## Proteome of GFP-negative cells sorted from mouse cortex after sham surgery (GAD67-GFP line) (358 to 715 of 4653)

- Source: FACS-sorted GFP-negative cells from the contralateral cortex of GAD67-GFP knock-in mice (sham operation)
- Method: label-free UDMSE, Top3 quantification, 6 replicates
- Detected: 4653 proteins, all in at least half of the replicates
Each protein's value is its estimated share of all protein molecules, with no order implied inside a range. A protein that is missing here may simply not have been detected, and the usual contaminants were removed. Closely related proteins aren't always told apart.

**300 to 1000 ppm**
Gene	Protein
Abcb1b	ATP-dependent translocase ABCB1
Abcc2	ATP-binding cassette sub-family C member 2
Abhd12	Lysophosphatidylserine lipase ABHD12
Acaa2	3-ketoacyl-CoA thiolase, mitochondrial
Acadm	Medium-chain specific acyl-CoA dehydrogenase, mitochondrial
Acads	Short-chain specific acyl-CoA dehydrogenase, mitochondrial
Acat1	Acetyl-CoA acetyltransferase, mitochondrial
Acsf2	Medium-chain acyl-CoA ligase ACSF2, mitochondrial
Actn4	Alpha-actinin-4
Actr2	Actin-related protein 2
Actr3	Actin-related protein 3
Adar	Double-stranded RNA-specific adenosine deaminase
Adcy8	Adenylate cyclase type 8
Adgrv1	Adhesion G-protein coupled receptor V1
Adss1	Adenylosuccinate synthetase isozyme 1
Ahcy	Adenosylhomocysteinase
Ahcyl1	S-adenosylhomocysteine hydrolase-like protein 1
Ak3	GTP:AMP phosphotransferase AK3, mitochondrial
Aldh1l1	Cytosolic 10-formyltetrahydrofolate dehydrogenase
Aldh5a1	Succinate-semialdehyde dehydrogenase, mitochondrial
Aldh6a1	Methylmalonate-semialdehyde/malonate-semialdehyde dehydrogenase [acylating], mitochondrial
Ampd1	AMP deaminase 1
Ankrd11	Ankyrin repeat domain-containing protein 11
Ankrd17	Ankyrin repeat domain-containing protein 17
Anp32e	Acidic leucine-rich nuclear phosphoprotein 32 family member E
Anxa2	Annexin A2
Anxa5	Annexin A5
Anxa6	Annexin A6
Apoe	Apolipoprotein E
Arf2	ADP-ribosylation factor 2
Arpc3	Actin-related protein 2/3 complex subunit 3
Arrb2	Beta-arrestin-2
Asah1	Acid ceramidase
Asph	Aspartyl/asparaginyl beta-hydroxylase
Asrgl1	Isoaspartyl peptidase/L-asparaginase
Asxl1	Polycomb group protein ASXL1
Atad2	ATPase family AAA domain-containing protein 2
Atf1	Cyclic AMP-dependent transcription factor ATF-1
Atp1b2	Sodium/potassium-transporting ATPase subunit beta-2
Atp2c1	Calcium-transporting ATPase type 2C member 1
Atp5f1c	ATP synthase F(1) complex subunit gamma, mitochondrial
Atp5me	ATP synthase F(0) complex subunit e, mitochondrial
Atp5mf	ATP synthase F(0) complex subunit f, mitochondrial
Atp5mg	ATP synthase F(0) complex subunit g, mitochondrial
Atp5pb	ATP synthase peripheral stalk subunit b, mitochondrial
Atp5pf	ATP synthase peripheral stalk subunit F6, mitochondrial
Banf1	Barrier-to-autointegration factor
Bin1	Myc box-dependent-interacting protein 1
C1qbp	Complement component 1 Q subcomponent-binding protein, mitochondrial
C4b	Complement C4-B
Ca2	Carbonic anhydrase 2
Ca4	Carbonic anhydrase 4
Capza2	F-actin-capping protein subunit alpha-2
Cavin1	Caveolae-associated protein 1
Cbx5	Chromobox protein homolog 5
Cct2	T-complex protein 1 subunit beta
Cct8	T-complex protein 1 subunit theta
Cdc42	Cell division control protein 42 homolog
Cenpv	Centromere protein V
Cfap54	Cilia- and flagella-associated protein 54
Chchd3	MICOS complex subunit Mic19
Chd7	Chromodomain-helicase-DNA-binding protein 7
Chd9	Chromodomain-helicase-DNA-binding protein 9
Clasp2	CLIP-associating protein 2
Clic1	Chloride intracellular channel protein 1
Clic4	Chloride intracellular channel protein 4
Col6a5	Collagen alpha-5(VI) chain
Cox6c	Cytochrome c oxidase subunit 6C
Cryl1	Lambda-crystallin homolog
Cryz	Quinone oxidoreductase
Csde1	Cold shock domain-containing protein E1
Csf1r	Macrophage colony-stimulating factor 1 receptor
Csmd3	CUB and sushi domain-containing protein 3
Csnk2a1	Casein kinase II subunit alpha
Cst3	Cystatin-C
Ctsz	Cathepsin Z
Cyb5a	Cytochrome b5
Cyb5r3	NADH-cytochrome b5 reductase 3
Cybc1	Cytochrome b-245 chaperone 1
Cyrib	CYFIP-related Rac1 interactor B
Dbn1	Drebrin
Ddost	Dolichyl-diphosphooligosaccharide--protein glycosyltransferase 48 kDa subunit
Ddx21	Nucleolar RNA helicase 2
Dek	Protein DEK
Diaph1	Protein diaphanous homolog 1
Dlgap3	Disks large-associated protein 3
Dlst	Dihydrolipoyllysine-residue succinyltransferase component of 2-oxoglutarate dehydrogenase complex, mitochondrial
Dnah2	Dynein axonemal heavy chain 2
Dnah5	Dynein axonemal heavy chain 5
Dnah8	Dynein axonemal heavy chain 8
Dnajb11	DnaJ homolog subfamily B member 11
Dnm2	Dynamin-2
Dop1a	Protein DOP1A
Dync1i2	Cytoplasmic dynein 1 intermediate chain 2
Dynll2	Dynein light chain 2, cytoplasmic
Echs1	Enoyl-CoA hydratase, mitochondrial
Efhd1	EF-hand domain-containing protein D1
Eif4a1	Eukaryotic initiation factor 4A-I
Eif4a3	Eukaryotic initiation factor 4A-III
Eif5a	Eukaryotic translation initiation factor 5A-1
Emg1	Ribosomal RNA small subunit methyltransferase NEP1
Erlin2	Erlin-2
Erp29	Endoplasmic reticulum resident protein 29
Etfa	Electron transfer flavoprotein subunit alpha, mitochondrial
Etfb	Electron transfer flavoprotein subunit beta
Ezr	Ezrin
Fam135b	Protein FAM135B
Fbl	rRNA 2'-O-methyltransferase fibrillarin
Fbn2	Fibrillin-2
Fh	Fumarate hydratase, mitochondrial
Gatd3	Glutamine amidotransferase-like class 1 domain-containing protein 3, mitochondrial
Gdi1	Rab GDP dissociation inhibitor alpha
Glod4	Glyoxalase domain-containing protein 4
Gnao1	Guanine nucleotide-binding protein G(o) subunit alpha
Gnb1	Guanine nucleotide-binding protein G(I)/G(S)/G(T) subunit beta-1
Golga3	Golgin subfamily A member 3
Gpd2	Glycerol-3-phosphate dehydrogenase, mitochondrial
Gstm2	Glutathione S-transferase Mu 2
H2bc1	Histone H2B type 1-A
H3-3a	Histone H3.3
Hadh	Hydroxyacyl-coenzyme A dehydrogenase, mitochondrial
Hars1	Histidine--tRNA ligase, cytoplasmic
Hexb	Beta-hexosaminidase subunit beta
Hmcn2	Hemicentin-2
Hmga1	High mobility group protein HMG-I/HMG-Y
Hmgb3	High mobility group protein B3
Hnrnpll	Heterogeneous nuclear ribonucleoprotein L-like
Hspa1l	Heat shock 70 kDa protein 1-like
Hspa4	Heat shock 70 kDa protein 4
Hspa9	Stress-70 protein, mitochondrial
Hydin	Hydrocephalus-inducing protein
Hyou1	Hypoxia up-regulated protein 1
Ice1	Little elongation complex subunit 1
Ilf2	Interleukin enhancer-binding factor 2
Ilf3	Interleukin enhancer-binding factor 3
Irag2	Inositol 1,4,5-triphosphate receptor associated 2
Itgb1	Integrin beta-1
Itpr3	Inositol 1,4,5-trisphosphate-gated calcium channel ITPR3
Ivd	Isovaleryl-CoA dehydrogenase, mitochondrial
Jak2	Tyrosine-protein kinase JAK2
Khdrbs1	KH domain-containing, RNA-binding, signal transduction-associated protein 1
Khsrp	Far upstream element-binding protein 2
Kif11	Kinesin-like protein KIF11
Kif3c	Kinesin-like protein KIF3C
Kmt2c	Histone-lysine N-methyltransferase 2C
Kmt2d	Histone-lysine N-methyltransferase 2D
Kpnb1	Importin subunit beta-1
Ktn1	Kinectin
Lamp1	Lysosome-associated membrane glycoprotein 1
Lap3	Cytosol aminopeptidase
Lasp1	LIM and SH3 domain protein 1
Lrrk2	Leucine-rich repeat serine/threonine-protein kinase 2
Lsm2	U6 snRNA-associated Sm-like protein LSm2
M6pr	Cation-dependent mannose-6-phosphate receptor
Manf	Mesencephalic astrocyte-derived neurotrophic factor
Map6	Microtubule-associated protein 6
Mapk3	Mitogen-activated protein kinase 3
Mapre1	Microtubule-associated protein RP/EB family member 1
Mccc2	Methylcrotonoyl-CoA carboxylase beta chain, mitochondrial
Mcm5	DNA replication licensing factor MCM5
Mecp2	Methyl-CpG-binding protein 2
Metap2	Methionine aminopeptidase 2
Mt3	Metallothionein-3
Mtdh	Protein LYRIC
Mycbp2	E3 ubiquitin-protein ligase MYCBP2
Myh10	Myosin-10
Myl12b	Myosin regulatory light chain 12B
Myo1h	Unconventional myosin-Ih
Myo6	Unconventional myosin-VI
Nae1	NEDD8-activating enzyme E1 regulatory subunit
Nampt	Nicotinamide phosphoribosyltransferase
Nbea	Neurobeachin
Ndufs1	NADH-ubiquinone oxidoreductase 75 kDa subunit, mitochondrial
Ndufs3	NADH dehydrogenase [ubiquinone] iron-sulfur protein 3, mitochondrial
Ndufs5	NADH dehydrogenase [ubiquinone] iron-sulfur protein 5
Nherf2	Na(+)/H(+) exchange regulatory cofactor NHE-RF2
Nlrp4e	NACHT, LRR and PYD domains-containing protein 4E
Nme2	Nucleoside diphosphate kinase B
Nop56	Nucleolar protein 56
Nucb1	Nucleobindin-1
Nucks1	Nuclear ubiquitous casein and cyclin-dependent kinase substrate 1
Nup210l	Nuclear pore membrane glycoprotein 210-like
Oat	Ornithine aminotransferase, mitochondrial
Obscn	Obscurin
Ofd1	Centriole and centriolar satellite protein OFD1
Otub1	Ubiquitin thioesterase OTUB1
Oxct1	Succinyl-CoA:3-ketoacid coenzyme A transferase 1, mitochondrial
Pa2g4	Proliferation-associated protein 2G4
Pabpc1	Polyadenylate-binding protein 1
Parn	Poly(A)-specific ribonuclease PARN
Parp14	Protein mono-ADP-ribosyltransferase PARP14
Pc	Pyruvate carboxylase, mitochondrial
Pcbp2	Poly(rC)-binding protein 2
Pclo	Protein piccolo
Pdia4	Protein disulfide-isomerase A4
Pea15	Astrocytic phosphoprotein PEA-15
Pfn2	Profilin-2
Pgd	6-phosphogluconate dehydrogenase, decarboxylating
Pgm1	Phosphoglucomutase-1
Phb1	Prohibitin 1
Pi4ka	Phosphatidylinositol 4-kinase alpha
Plp1	Myelin proteolipid protein
Pmfbp1	Polyamine-modulated factor 1-binding protein 1
Pnn	Pinin
Pole	DNA polymerase epsilon catalytic subunit A
Ppl	Periplakin
Ppt1	Palmitoyl-protein thioesterase 1
Prdx3	Thioredoxin-dependent peroxide reductase, mitochondrial
Prkcsh	Glucosidase 2 subunit beta
Prkdc	DNA-dependent protein kinase catalytic subunit
Prpf19	Pre-mRNA-processing factor 19
Prxl2a	Peroxiredoxin-like 2A
Psat1	Phosphoserine aminotransferase
Psip1	PC4 and SFRS1-interacting protein
Psma1	Proteasome subunit alpha type-1
Psma7	Proteasome subunit alpha type-7
Psmb8	Proteasome subunit beta type-8
Psmd3	26S proteasome non-ATPase regulatory subunit 3
Psme1	Proteasome activator complex subunit 1
Pspc1	Paraspeckle component 1
Ptbp1	Polypyrimidine tract-binding protein 1
Ptges3	Prostaglandin E synthase 3
Ptgs1	Prostaglandin G/H synthase 1
Purb	Transcriptional regulator protein Pur-beta
Pycard	Apoptosis-associated speck-like protein containing a CARD
Rab11b	Ras-related protein Rab-11B
Rab1a	Ras-related protein Rab-1A
Rab1b	Ras-related protein Rab-1B
Rab5c	Ras-related protein Rab-5C
Rab7a	Ras-related protein Rab-7a
Rabgap1	Rab GTPase-activating protein 1
Rabl6	Rab-like protein 6
Rai14	Ankycorbin
Ranbp2	E3 SUMO-protein ligase RanBP2
Rap1b	Ras-related protein Rap-1b
Rasa2	Ras GTPase-activating protein 2
Rbm39	RNA-binding protein 39
Rbm8a	RNA-binding protein 8A
Rcc1	Regulator of chromosome condensation
Rcc2	Protein RCC2
Rhog	Rho-related GTP-binding protein RhoG
Rpl10	Large ribosomal subunit protein uL16
Rpl10a	Large ribosomal subunit protein uL1
Rpl12	Large ribosomal subunit protein uL11
Rpl18a	Large ribosomal subunit protein eL20
Rpl19	Large ribosomal subunit protein eL19
Rpl22	Large ribosomal subunit protein eL22
Rpl26	Large ribosomal subunit protein uL24
Rpl28	Large ribosomal subunit protein eL28
Rpl29	Large ribosomal subunit protein eL29
Rpl30	Large ribosomal subunit protein eL30
Rpl32	Large ribosomal subunit protein eL32
Rpl35	Large ribosomal subunit protein uL29
Rpl35a	Large ribosomal subunit protein eL33
Rpl36	Large ribosomal subunit protein eL36
Rpl5	Large ribosomal subunit protein uL18
Rpl6	Large ribosomal subunit protein eL6
Rpl7	Large ribosomal subunit protein uL30
Rpl8	Large ribosomal subunit protein uL2
Rpl9	Large ribosomal subunit protein uL6
Rpn2	Dolichyl-diphosphooligosaccharide--protein glycosyltransferase subunit 2
Rps10	Small ribosomal subunit protein eS10
Rps11	Small ribosomal subunit protein uS17
Rps12	Small ribosomal subunit protein eS12
Rps13	Small ribosomal subunit protein uS15
Rps16	Small ribosomal subunit protein uS9
Rps18	Small ribosomal subunit protein uS13
Rps20	Small ribosomal subunit protein uS10
Rps21	Small ribosomal subunit protein eS21
Rps4x	Small ribosomal subunit protein eS4
Rps5	Small ribosomal subunit protein uS7
Rtcb	RNA-splicing ligase RtcB homolog
Rtn4	Reticulon-4
S100a9	Protein S100-A9
Safb	Scaffold attachment factor B1
Samhd1	Deoxynucleoside triphosphate triphosphohydrolase SAMHD1
Sarnp	SAP domain-containing ribonucleoprotein
Scp2	Sterol carrier protein 2
Sdha	Succinate dehydrogenase [ubiquinone] flavoprotein subunit, mitochondrial
Sdhb	Succinate dehydrogenase [ubiquinone] iron-sulfur subunit, mitochondrial
Sec61b	Protein transport protein Sec61 subunit beta
Septin2	Septin-2
Septin9	Septin-9
Serpinh1	Serpin H1
Sf3a1	Splicing factor 3A subunit 1
Sf3a3	Splicing factor 3A subunit 3
Sf3b1	Splicing factor 3B subunit 1
Sgo1	Shugoshin 1
Sgo2a	Shugoshin 2A
Slc16a1	Monocarboxylate transporter 1
Slc25a18	Mitochondrial glutamate carrier 2
Slc3a2	Amino acid transporter heavy chain SLC3A2
Slc6a11	Sodium- and chloride-dependent GABA transporter 3
Smarcc2	SWI/SNF complex subunit SMARCC2
Smc1b	Structural maintenance of chromosomes protein 1B
Smc3	Structural maintenance of chromosomes protein 3
Smg8	Nonsense-mediated mRNA decay factor SMG8
Snd1	Staphylococcal nuclease domain-containing protein 1
Snrnp70	U1 small nuclear ribonucleoprotein 70 kDa
Snrpc	U1 small nuclear ribonucleoprotein C
Snrpd1	Small nuclear ribonucleoprotein Sm D1
Snrpd3	Small nuclear ribonucleoprotein Sm D3
Snrpf	Small nuclear ribonucleoprotein F
Snrpg	Small nuclear ribonucleoprotein G
Snu13	NHP2-like protein 1
Snx12	Sorting nexin-12
Snx3	Sorting nexin-3
Sod2	Superoxide dismutase [Mn], mitochondrial
Spen	Msx2-interacting protein
Srrm1	Serine/arginine repetitive matrix protein 1
Srrt	Serrate RNA effector molecule homolog
Srsf4	Serine/arginine-rich splicing factor 4
Srsf5	Serine/arginine-rich splicing factor 5
Srsf9	Serine/arginine-rich splicing factor 9
Stmn1	Stathmin
Sucla2	Succinate--CoA ligase [ADP-forming] subunit beta, mitochondrial
Sumo2	Small ubiquitin-related modifier 2
Syne2	Nesprin-2
Szt2	KICSTOR complex protein SZT2
Tagln2	Transgelin-2
Tasor2	Protein TASOR 2
Tfip11	Tuftelin-interacting protein 11
Thbs1	Thrombospondin-1
Thrap3	Thyroid hormone receptor-associated protein 3
Tjp1	Tight junction protein 1
Tln1	Talin-1
Tmem109	Voltage-gated monoatomic cation channel TMEM109
Tomm70	Mitochondrial import receptor subunit TOM70
Tpm4	Tropomyosin alpha-4 chain
Tppp3	Tubulin polymerization-promoting protein family member 3
Tpr	Nucleoprotein TPR
Tpt1	Translationally-controlled tumor protein
Trap1	Heat shock protein 75 kDa, mitochondrial
Trim28	Transcription intermediary factor 1-beta
Trmt2a	tRNA (uracil-5-)-methyltransferase homolog A
Trrap	Transformation/transcription domain-associated protein
Tst	Thiosulfate sulfurtransferase
Ttc3	E3 ubiquitin-protein ligase TTC3
Ttyh1	Protein tweety homolog 1
Tuba1c	Tubulin alpha-1C chain
Tuba8	Tubulin alpha-8 chain
Tubb2a	Tubulin beta-2A chain
Txn	Thioredoxin
Uba2	SUMO-activating enzyme subunit 2
Ubr5	E3 ubiquitin-protein ligase UBR5
Ubxn4	UBX domain-containing protein 4
Usp9x	Ubiquitin carboxyl-terminal hydrolase 9X
Vamp2	Vesicle-associated membrane protein 2
Vcl	Vinculin
Vdac3	Non-selective voltage-gated ion channel VDAC3
Vps13b	Intermembrane lipid transfer protein VPS13B
Vps13c	Intermembrane lipid transfer protein VPS13C
Vps35	Vacuolar protein sorting-associated protein 35
Wdfy3	WD repeat and FYVE domain-containing protein 3
Wdr1	WD repeat-containing protein 1
Wdr62	WD repeat-containing protein 62
Wwc2	Protein WWC2
Zmym3	Zinc finger MYM-type protein 3